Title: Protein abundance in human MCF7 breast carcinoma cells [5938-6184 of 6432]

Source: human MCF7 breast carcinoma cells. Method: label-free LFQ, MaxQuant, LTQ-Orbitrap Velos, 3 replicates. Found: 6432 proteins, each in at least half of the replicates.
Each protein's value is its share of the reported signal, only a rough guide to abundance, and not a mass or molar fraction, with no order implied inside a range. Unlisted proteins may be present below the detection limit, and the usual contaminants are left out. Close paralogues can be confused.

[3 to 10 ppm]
Lysosomal cobalamin transporter ABCD4 (ABCD4) [O14678]; AFG1-like ATPase (AFG1L) [Q8WV93]; Aryl hydrocarbon receptor (AHR) [P35869]; Microtubule organization protein AKNA (AKNA) [Q7Z591]; Mineralization regulator ANKH (ANKH) [Q9HCJ1]; AP-3 complex subunit mu-2 (AP3M2) [P53677]; AP-5 complex subunit beta-1 (AP5B1) [Q2VPB7]; Adenomatous polyposis coli protein (APC) [P25054]; Rho guanine nucleotide exchange factor 28 (ARHGEF28) [Q8N1W1]; ARL14 effector protein (ARL14EP) [Q8N8R7]; ADP-ribosylation factor-like protein 15 (ARL15) [Q9NXU5]; Ankyrin repeat and SOCS box protein 3 (ASB3) [Q9Y575]; Copper-transporting ATPase 1 (ATP7A) [Q04656].
Cell death regulator Aven (AVEN) [Q9NQS1]; BCAS3 microtubule associated cell migration factor (BCAS3) [Q9H6U6]; Protein bicaudal D homolog 1 (BICD1) [Q96G01]; UPF0449 protein C19orf25 (C19orf25) [Q9UFG5]; Uncharacterized protein C1orf122 (C1orf122) [Q6ZSJ8]; CDK2-associated and cullin domain-containing protein 1 (CACUL1) [Q86Y37]; Cell adhesion molecule 4 (CADM4) [Q8NFZ8]; Calcium/calmodulin-dependent protein kinase type 1D (CAMK1D) [Q8IU85]; Codanin-1 (CDAN1) [Q8IWY9]; Centromere protein Q (CENPQ) [Q7L2Z9]; Centromere protein X (CENPX) [A8MT69]; Centrosome-associated protein CEP250 (CEP250) [Q9BV73]; Ceramide synthase 4 (CERS4) [Q9HA82].
Coiled-coil-helix-coiled-coil-helix domain-containing protein 5 (CHCHD5) [Q9BSY4]; Choline dehydrogenase, mitochondrial (CHDH) [Q8NE62]; Rab proteins geranylgeranyltransferase component A 2 (CHML) [P26374]; CAP-Gly domain-containing linker protein 2 (CLIP2) [Q9UDT6]; Citramalyl-CoA lyase, mitochondrial (CLYBL) [Q8N0X4]; Component of oligomeric golgi complex 5, isoform CRA_c (COG5) [A8MUI4]; Protein disulfide isomerase CRELD1 (CRELD1) [Q96HD1]; Chondroitin sulfate N-acetylgalactosaminyltransferase 2 (CSGALNACT2) [Q8N6G5]; Copper homeostasis protein cutC homolog (CUTC) [Q9NTM9]; Ubiquitin carboxyl-terminal hydrolase CYLD (CYLD) [Q9NQC7]; Cytohesin-3 (CYTH3) [O43739]; Dynactin subunit 5 (DCTN5) [Q9BTE1]; Dynactin subunit 6 (DCTN6) [O00399].
Triacylglycerol hydrolase DDHD2 (DDHD2) [O94830]; C-myc promoter-binding protein (DENND4A) [Q7Z401]; Diacylglycerol kinase epsilon (DGKE) [P52429]; Dynein axonemal heavy chain 5 (DNAH5) [Q8TE73]; DNA nucleotidylexotransferase (DNTT) [P04053]; Dedicator of cytokinesis protein 11 (DOCK11) [Q5JSL3]; Desmocollin-2 (DSC2) [Q02487]; ETS homologous factor (EHF) [Q9NZC4]; Engulfment and cell motility protein 3 (ELMO3) [Q96BJ8]; Mitochondrial enolase superfamily member 1 (ENOSF1) [Q7L5Y1]; Ectopic P granules protein 5 homolog (EPG5) [Q9HCE0]; Fatty acid desaturase 3 (FADS3) [Q9Y5Q0]; FAST kinase domain-containing protein 3, mitochondrial (FASTKD3) [Q14CZ7].
Ferry endosomal RAB5 effector complex subunit 3 (FERRY3) [Q9NQ89]; Bis(5'-adenosyl)-triphosphatase (FHIT) [P49789]; FIGNL1-interacting regulator of recombination and mitosis (FIRRM) [Q9NSG2]; Polypeptide N-acetylgalactosaminyltransferase 10 (GALNT10) [Q86SR1]; Geminin (GMNN) [O75496]; Golgin subfamily A member 7 (GOLGA7) [Q7Z5G4]; RAB6-interacting golgin (GORAB) [Q5T7V8]; GPALPP motifs-containing protein 1 (GPALPP1) [Q8IXQ4]; Vasculin (GPBP1) [Q86WP2]; GPN-loop GTPase 2 (GPN2) [Q9H9Y4]; Glutathione peroxidase 7 (GPX7) [Q96SL4]; Protein Aster-A (GRAMD1A) [Q96CP6]; Growth factor receptor-bound protein 10 (GRB10) [Q13322].
G protein-coupled receptor kinase 3 (GRK3) [P35626]; Intercellular adhesion molecule 1 (ICAM1) [P05362]; Intraflagellar transport protein 57 homolog (IFT57) [Q9NWB7]; Inhibitor of growth protein 2 (ING2) [Q9H160]; INO80 complex subunit C (INO80C) [Q6PI98]; Insulin receptor (INSR) [P06213]; Integrator complex subunit 6-like (INTS6L) [Q5JSJ4]; Integrin alpha-6 (ITGA6) [P23229]; Centromere protein R (ITGB3BP) [Q13352]; Inositol-trisphosphate 3-kinase A (ITPKA) [P23677]; Inositol 1,4,5-trisphosphate-gated calcium channel ITPR1 (ITPR1) [Q14643]; Junction-mediating and -regulatory protein (JMY) [Q8N9B5]; Kelch repeat and BTB domain-containing protein 2 (KBTBD2) [Q8IY47].
Kelch repeat and BTB domain-containing protein 7 (KBTBD7) [Q8WVZ9]; KH domain-containing, RNA-binding, signal transduction-associated protein 3 (KHDRBS3) [O75525]; Kinesin-like protein KIF18B (KIF18B) [Q86Y91]; Kinesin light chain 3 (KLC3) [Q6P597]; Kelch-like protein 13 (KLHL13) [Q9P2N7]; Kynurenine--oxoglutarate transaminase 1 (KYAT1) [Q16773]; Low density lipoprotein receptor adapter protein 1 (LDLRAP1) [Q5SW96]; Lysophosphatidylcholine acyltransferase 2 (LPCAT2) [Q7L5N7]; Transcription factor MafG (MAFG) [O15525]; Cell surface glycoprotein MUC18 (MCAM) [P43121]; Melanotransferrin (MELTF) [P08582]; Hepatocyte growth factor receptor (MET) [P08581]; Methyltransferase-like 26 (METTL26) [Q96S19].
Molybdenum cofactor biosynthesis protein 1 (MOCS1) [Q9NZB8]; C-type mannose receptor 2 (MRC2) [Q9UBG0]; Cytochrome c oxidase subunit 3 (MT-CO3) [P00414]; Metal-response element-binding transcription factor 2 (MTF2) [Q9Y483]; Methionyl-tRNA formyltransferase, mitochondrial (MTFMT) [Q96DP5]; Multivesicular body subunit 12A (MVB12A) [Q96EY5]; Unconventional myosin-X (MYO10) [Q9HD67]; Myogenesis-regulating glycosidase (MYORG) [Q6NSJ0]; N-alpha-acetyltransferase 38, NatC auxiliary subunit (NAA38) [Q9BRA0]; Nucleus accumbens-associated protein 2 (NACC2) [Q96BF6]; Nuclear factor related to kappa-B-binding protein (NFRKB) [Q6P4R8]; NFU1 iron-sulfur cluster scaffold homolog, mitochondrial (NFU1) [Q9UMS0]; Actin remodeling regulator NHS (NHS) [Q6T4R5].
Protein Niban 1 (NIBAN1) [Q9BZQ8]; Neuropilin-2 (NRP2) [O60462]; Ornithine decarboxylase (ODC1) [P11926]; 2-oxoglutarate dehydrogenase-like, mitochondrial (OGDHL) [Q9ULD0]; Optineurin (OPTN) [Q96CV9]; OTU domain-containing protein 5 (OTUD5) [Q96G74]; P2X purinoceptor 4 (P2RX4) [Q99571]; PABIR family member 2 (PABIR2) [Q7Z309]; Peptidyl-glycine alpha-amidating monooxygenase (PAM) [P19021]; Polycomb group RING finger protein 3 (PCGF3) [Q3KNV8]; Phosphatidylinositol 4-kinase type 2-beta (PI4K2B) [Q8TCG2]; Phosphatidylinositol N-acetylglucosaminyltransferase subunit Q (PIGQ) [Q9BRB3]; Polycystin-2 (PKD2) [Q13563].
1-phosphatidylinositol 4,5-bisphosphate phosphodiesterase beta-1 (PLCB1) [Q9NQ66]; 1-phosphatidylinositol 4,5-bisphosphate phosphodiesterase delta-3 (PLCD3) [Q8N3E9]; Pleckstrin homology domain-containing family A member 5 (PLEKHA5) [Q9HAU0]; Plexin-D1 (PLXND1) [Q9Y4D7]; Patatin-like phospholipase domain-containing protein 2 (PNPLA2) [Q96AD5]; Patatin-like phospholipase domain-containing protein 4 (PNPLA4) [P41247]; DNA-directed RNA polymerase III subunit RPC7 (POLR3G) [O15318]; Protection of telomeres protein 1 (POT1) [Q9NUX5]; Inositol hexakisphosphate and diphosphoinositol-pentakisphosphate kinase 1 (PPIP5K1) [Q6PFW1]; Protein phosphatase PTC7 homolog (PPTC7) [Q8NI37]; Protein arginine N-methyltransferase 9 (PRMT9) [Q6P2P2]; Testisin (PRSS21) [Q9Y6M0]; Phosphatidylinositol 3,4,5-trisphosphate 3-phosphatase and dual-specificity protein phosphatase PTEN (PTEN) [P60484].
tRNA pseudouridine(38/39) synthase (PUS3) [Q9BZE2]; Ras-related protein Rab-34 (RAB34) [Q9BZG1]; Ras-related protein Rab-6B (RAB6B) [Q9NRW1]; Rab GTPase-activating protein 1-like (RABGAP1L) [Q5R372]; Cell cycle checkpoint protein RAD1 (RAD1) [O60671]; Cell cycle checkpoint control protein RAD9A (RAD9A) [Q99638]; Ran-binding protein 10 (RANBP10) [Q6VN20]; Ras GTPase-activating protein 2 (RASA2) [Q15283]; Ras GTPase-activating protein 3 (RASA3) [Q14644]; DNA endonuclease RBBP8 (RBBP8) [Q99708]; Arginine/serine-rich coiled-coil protein 2 (RSRC2) [Q7L4I2]; Myotubularin-related protein 13 (SBF2) [Q86WG5]; Sex comb on midleg-like protein 2 (SCML2) [Q9UQR0].
SH2B adapter protein 1 (SH2B1) [Q9NRF2]; SH3 domain-containing protein 19 (SH3D19) [Q5HYK7]; SH3 and PX domain-containing protein 2B (SH3PXD2B) [A1X283]; Monocarboxylate transporter 2 (SLC16A7) [O60669]; Solute carrier family 38 member 10 (SLC38A10) [Q9HBR0]; Sodium/calcium exchanger 2 (SLC8A2) [Q9UPR5]; Schlafen family member 11 (SLFN11) [Q7Z7L1]; SNF-related serine/threonine-protein kinase (SNRK) [Q9NRH2]; Sorting nexin-11 (SNX11) [Q9Y5W9]; Sorbin and SH3 domain-containing protein 1 (SORBS1) [Q9BX66]; Signal peptide peptidase-like 2B (SPPL2B) [Q8TCT7]; Suppressor of fused homolog (SUFU) [Q9UMX1]; Nesprin-3 (SYNE3) [Q6ZMZ3].
Tafazzin (TAFAZZIN) [Q16635]; tRNA (guanosine(18)-2'-O)-methyltransferase TARBP1 (TARBP1) [Q13395]; TBC1 domain family member 17 (TBC1D17) [Q9HA65]; T-box transcription factor TBX3 (TBX3) [O15119]; V-type proton ATPase 116 kDa subunit a 3 (TCIRG1) [Q13488]; Telomeric repeat-binding factor 1 (TERF1) [P54274]; Homeobox protein TGIF1 (TGIF1) [Q15583]; TIMELESS-interacting protein (TIPIN) [Q9BVW5]; TLE family member 5 (TLE5) [Q08117]; Transmembrane protein 131 (TMEM131) [Q92545]; Transmembrane protein 186 (TMEM186) [Q96B77]; Tropomodulin-1 (TMOD1) [P28289]; Tumor necrosis factor receptor superfamily member 10B (TNFRSF10B) [O14763].
Protein-tyrosine sulfotransferase 1 (TPST1) [O60507]; TRAF3-interacting protein 1 (TRAF3IP1) [Q8TDR0]; Trafficking protein particle complex subunit 5 (TRAPPC5) [Q8IUR0]; Tetraspanin-6 (TSPAN6) [O43657]; Thiosulfate sulfurtransferase/rhodanese-like domain-containing protein 2 (TSTD2) [Q5T7W7]; Tetratricopeptide repeat protein 7A (TTC7A) [Q9ULT0]; Tubulin epsilon chain (TUBE1) [Q9UJT0]; Ceramide glucosyltransferase (UGCG) [Q16739]; UDP-glucose:glycoprotein glucosyltransferase 2 (UGGT2) [Q9NYU1]; Up-regulator of cell proliferation (URGCP) [Q8TCY9]; Ubiquitin carboxyl-terminal hydrolase 54 (USP54) [Q70EL1]; Intermembrane lipid transfer protein VPS13B (VPS13B) [Q7Z7G8]; Serine/threonine-protein kinase VRK3 (VRK3) [Q8IV63].
Transcriptional regulator Kaiso (ZBTB33) [Q86T24]; Zinc finger C2HC domain-containing protein 1A (ZC2HC1A) [Q96GY0]; mRNA decay activator protein ZFP36L2 (ZFP36L2) [P47974]; Zinc finger protein 62 homolog (ZFP62) [Q8NB50]; Zinc finger protein 579 (ZNF579) [Q8NAF0]; Zinc finger protein 687 (ZNF687) [Q8N1G0].

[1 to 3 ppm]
Adenylate cyclase type 9 (ADCY9) [O60503]; Mitochondrial 10-formyltetrahydrofolate dehydrogenase (ALDH1L2) [Q3SY69]; DNA dC->dU-editing enzyme APOBEC-3F (APOBEC3F) [Q8IUX4]; Atrophin-1 (ATN1) [P54259]; Phospholipid-transporting ATPase IH (ATP11A) [P98196]; Bone morphogenetic protein 1 (BMP1) [P13497]; Cyclin-dependent kinase 17 (CDK17) [Q00537]; Cingulin-like protein 1 (CGNL1) [Q0VF96].
Cytoplasmic polyadenylation element-binding protein 4 (CPEB4) [Q17RY0]; Peroxisomal carnitine O-octanoyltransferase (CROT) [Q9UKG9]; Cytochrome P450 4F11 (CYP4F11) [Q9HBI6]; Docking protein 1 (DOK1) [Q99704]; Dihydropyrimidine dehydrogenase [NADP(+)] (DPYD) [Q12882]; ELL-associated factor 1 (EAF1) [Q96JC9]; Mammalian ependymin-related protein 1 (EPDR1) [Q9UM22]; Fibroblast growth factor receptor 4 (FGFR4) [P22455].
Formin-like protein 3 (FMNL3) [Q8IVF7]; FERM domain-containing protein 6 (FRMD6) [Q96NE9]; Non-lysosomal glucosylceramidase (GBA2) [Q9HCG7]; Growth/differentiation factor 15 (GDF15) [Q99988]; ARF GTPase-activating protein GIT2 (GIT2) [Q14161]; cDNA FLJ44718 fis, clone BRACE3022051 (hCG_2043597) [B3KNS4]; Biotin--protein ligase (HLCS) [P50747]; Protein-S-isoprenylcysteine O-methyltransferase (ICMT) [O60725].
Chromatin-remodeling ATPase INO80 (INO80) [Q9ULG1]; Uncharacterized protein KIAA1143 (KIAA1143) [Q96AT1]; Octanoyl-[acyl-carrier-protein]:protein N-octanoyltransferase LIPT2, mitochondrial (LIPT2) [A6NK58]; Leucine-rich repeat-containing protein 20 (LRRC20) [Q8TCA0]; Melanoma-associated antigen 1 (MAGEA1) [P43355]; Macrophage-stimulating protein receptor (MST1R) [Q04912]; Neuron navigator 1 (NAV1) [Q8NEY1]; Protein NDRG2 (NDRG2) [Q9UN36].
Non-homologous end-joining factor 1 (NHEJ1) [Q9H9Q4]; 2'-5'-oligoadenylate synthase 2 (OAS2) [P29728]; ORC ubiquitin ligase 1 (OBI1) [Q5W0B1]; Peroxisome assembly protein 12 (PEX12) [O00623]; Pleckstrin homology-like domain family B member 1 (PHLDB1) [Q86UU1]; PHD and RING finger domain-containing protein 1 (PHRF1) [Q9P1Y6]; GPI ethanolamine phosphate transferase 2, catalytic subunit (PIGG) [Q5H8A4]; Phosphatidylinositol 4,5-bisphosphate 3-kinase catalytic subunit delta isoform (PIK3CD) [O00329].
Liprin-beta-2 (PPFIBP2) [Q8ND30]; Protein-tyrosine kinase 2-beta (PTK2B) [Q14289]; Pyridine nucleotide-disulfide oxidoreductase domain-containing protein 2 (PYROXD2) [Q8N2H3]; DNA-binding protein RFX7 (RFX7) [Q2KHR2]; Histone deacetylase complex subunit SAP130 (SAP130) [Q9H0E3]; Selenocysteine insertion sequence-binding protein 2-like (SECISBP2L) [Q93073]; Secretion-regulating guanine nucleotide exchange factor (SERGEF) [Q9UGK8]; Vesicle transport protein SFT2C (SFT2D3) [Q587I9].
Formylglycine-generating enzyme (SUMF1) [Q8NBK3]; Calcineurin B homologous protein 3 (TESC) [Q96BS2]; DGAT1/2-independent enzyme synthesizing storage lipids (TMEM68) [Q96MH6]; Protein-tyrosine sulfotransferase 2 (TPST2) [O60704]; TNF receptor-associated factor 6 (TRAF6) [Q9Y4K3]; tRNA:m(4)X modification enzyme TRM13 homolog (TRMT13) [Q9NUP7]; Tubby-related protein 3 (TULP3) [O75386]; Dolichyl-diphosphooligosaccharide--protein glycosyltransferase subunit TUSC3 (TUSC3) [Q13454].
Transcription factor YY2 (YY2) [O15391]; Zinc finger and BTB domain-containing protein 10 (ZBTB10) [Q96DT7]; Zinc finger protein 281 (ZNF281) [Q9Y2X9].